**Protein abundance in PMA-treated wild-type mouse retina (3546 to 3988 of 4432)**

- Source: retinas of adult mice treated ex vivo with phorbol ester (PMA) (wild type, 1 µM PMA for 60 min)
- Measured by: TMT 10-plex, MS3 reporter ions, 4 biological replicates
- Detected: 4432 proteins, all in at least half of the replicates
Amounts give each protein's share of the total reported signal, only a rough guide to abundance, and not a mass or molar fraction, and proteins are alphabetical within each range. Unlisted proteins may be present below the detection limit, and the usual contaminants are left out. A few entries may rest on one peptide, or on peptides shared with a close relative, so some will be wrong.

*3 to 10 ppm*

- Abca8a
- Acad8
- Acsl1
- Actr8
- Acy1
- Adam22
- Afg2a
- Aga
- Akap13
- Aldh18a1
- Amacr
- Amt
- Antxr1
- Apmap
- Apoh
- App
- Aqp1
- Arf5
- Arhgap23
- Arhgap39
- Arid4b
- Arid5a
- Arl6ip5
- Asph
- Atl2
- Atraid
- Atxn10
- Bag3
- Bbx
- Bcap29
- Bcl2l1
- Bicral
- Birc6
- Borcs5
- Brat1
- Cabp4
- Cacna2d4
- Camk1d
- Capg
- Cbarp
- Ccdc136
- Ccdc186
- Ccdc43
- Ccdc93
- Cd200
- Cdh13
- Chdh
- Ciao2b
- Cnksr2
- Cnmd
- Cnot1
- Cntnap2
- Cops4
- Cpeb3
- Cpne5
- Crtc2
- Cyb5b
- Cyct
- Cygb
- D17h6s53e
- Daam1
- Dcaf10
- Ddx25
- Ddx39a
- Dhx8
- Diaph1
- Dmrt2
- Dtna
- Dtx3
- Eif1ad
- Eif2b2
- Eif3b
- Eif3f
- Eif3h
- Elmo2
- Elp3
- Emc3
- Eml4
- Endod1
- Esyt1
- Fam185a
- Fam76b
- Fbxl15
- Fkbp5
- Foxj2
- Frmd4b
- Fxyd7
- Gabbr1
- Gabbr2
- Gar1
- Gcat
- Gfm1
- Gfus
- Ghitm
- Gja10
- Glcci1
- Gng10
- Gon7
- Grin2b
- Gtf3c1
- Hdac4
- Hdac6
- Hepacam
- Hpx
- Hspa1l
- Ift22
- Ift88
- Igsf11
- Inppl1
- IntS13
- Iqsec2
- Kiaa0232
- Lama4
- Lancl1
- Letm1
- Letmd1
- Lias
- Lrrc4b
- Ly6h
- Lyrm9
- Mak
- Mblac2
- Mcam
- Meak7
- Med30
- Mesd
- Mical3
- Mllt10
- Mrpl23
- Mrtfa
- Mtfp1
- Mtfr1l
- Mtif2
- Mtx1
- Mul1
- Ndufab1
- Ndufaf3
- Neo1
- Nptx1
- Npy
- Nrxn3
- Nsmce2
- Nt5e
- Nub1
- Nup107
- Ocrl
- Ogfr
- Omg
- Pabpn1
- Pak1
- Pam
- Papss1
- Pcnx3
- Pcyox1
- Pde3a
- Pds5a
- Pgam2
- Phkg2
- Pigb
- Plcg2
- Plk1
- Pmpcb
- Pnpla8
- Pogz
- Pol
- Pole4
- Ppan
- Ppp1r1c
- Prepl
- Prkcz
- Prkg2
- Prodh
- Prune2
- Psmb3
- Psmb5
- Psmg1
- Ptk7
- Ptpn23
- Ptpra
- Ptprd
- Ptrh2
- Pum2
- Q5XFZ0, UPF0711 protein C18orf21 homolog
- Rab24
- Rad50
- Rai14
- Ralgapa1
- Rap1a
- Rapgef2
- Relch
- Rfx1
- Rgs3
- Rnf5
- RO60
- Rragd
- Rrp7a
- S1pr3
- Sar1a
- Scai
- Scnm1
- Senp1
- Serpinf1
- Sfrp2
- Shoc2
- Slc16a1
- Slc25a10
- Slc38a10
- Slc45a4
- Slc6a6
- Smad4
- Smg7
- Smpd1
- Snx32
- Spon1
- Srfbp1
- Srp9
- Srrm4
- Stx5
- Sun1
- Syngr1
- Tada3
- Taf10
- Taf4b
- Tbpl2
- Tfap2b
- Tgfb1i1
- Tgfb2
- Thumpd2
- Timm10b
- Tk2
- Tmtc3
- Toe1
- Tpgs2
- Triobp
- Tsc22d4
- Ttc4
- Ttyh1
- Ube2f
- Unc13c
- Utp23
- Vars2
- Vps28
- Vps37b
- Vps8
- Washc1
- Wtap
- Xpo7
- Zc3h10
- Zfand2b
- Zfp36l2
- Zfyve28
- Znf271
- Znf865

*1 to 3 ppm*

- Acp6
- Adgrb2
- Adgrb3
- Adgrl3
- Adipor2
- Akap10
- Amfr
- Amz2
- Angel2
- Anxa4
- Ap1g1
- Apbb1
- Arid3b
- Arl13a
- Armcx3
- Arr3
- Ash2l
- Aspscr1
- Atxn3
- Bax
- Bet1l
- Bloc1s2
- Bysl
- Cc2d1b
- Ccdc167
- Ccdc91
- Cdhr1
- Cdk19
- Cdkn2aipnl
- Celf6
- Cfap418
- Cfap58
- Cfap96
- Chrac1
- Cir1
- Clpp
- Cnnm2
- Cobll1
- Cpped1
- Crtc1
- Ctps1
- Dcaf13
- Ddhd1
- Ddx52
- Dgkz
- Dnttip1
- Dock1
- Dock9
- Dtymk
- Dync2i2
- Ecsit
- Efemp1
- Eif4e
- Eif4ebp2
- Emc2
- Emc4
- Epb41l4a
- Ercc1
- Exosc5
- Fam131b
- Fbxl17
- Fgf13
- Fhl3
- Flot2
- Foxn3
- Gabrb3
- Gak
- Garem1
- Ggt1
- Gmfb
- Gtf3c4
- Hbs1l
- Hsd17b10
- Igf1r
- Ighmbp2
- Ilvbl
- Ing4
- Ino80
- Ints5
- Itih2
- Jund
- Kazn
- Kin
- Lingo3
- Llgl1
- Lman1
- Maoa
- Mapk8ip1
- Mapkapk2
- Mark3
- Mcrs1
- Mef2c
- Megf6
- Meis1
- Mmgt1
- Mmut
- Mob1b
- Mocs3
- Mrpl4
- Mrpl42
- Mtmr7
- Myg1
- Necap2
- Nmt2
- Nol8
- Nop9
- Nrbp1
- Nrf1
- Nudcd3
- Nudt2
- Nup188
- P4htm
- Palld
- Paxip1
- Pcmtd1
- Pik3r5
- Plcl2
- Plekha1
- Plscr3
- Plxna4
- Pou2f1
- Ppef2
- Ppm1d
- Ppp2cb
- Ppp4r3a
- Proser2
- Prr14
- Psmb7
- Pum3
- Q3TTL0, Uncharacterized protein C3orf38 homolog
- Q8R092, Protein C1orf43 homolog
- Q91WE4, UPF0729 protein C18orf32 homolog
- Q9D9H8, Mitochondrial protein C2orf69 homolog
- Rab8b
- Rap1gap2
- Rbmx2
- Rcan3
- Rgs7bp
- Rhot2
- Rnf123
- Rpa3
- Rpap1
- Rps6kb2
- Rrp12
- Rwdd4
- Sbno1
- Scg3
- Sec24a
- Sec61b
- Slc25a16
- Slc7a6os
- Slc7a8
- Slc8a1
- Slx4
- Smarcb1
- Sntb2
- Snupn
- Snx1
- Sqstm1
- Ssr3
- Stx4
- Synpr
- Tbc1d20
- Tfe3
- Tfrc
- Thtpa
- Tiam1
- Timm29
- Tmx4
- Tnfaip8
- Tom1
- Tomm20
- Tpgs1
- Tph2
- Tsen34
- Tspan13
- Tusc1
- Tusc2
- Txndc5
- Ube2b
- Usf2
- Vamp3
- Vps51
- Wdsub1
- Xylb
- Zc3h6
- Zmat5
- Zmym3
- Znf467
- Znf592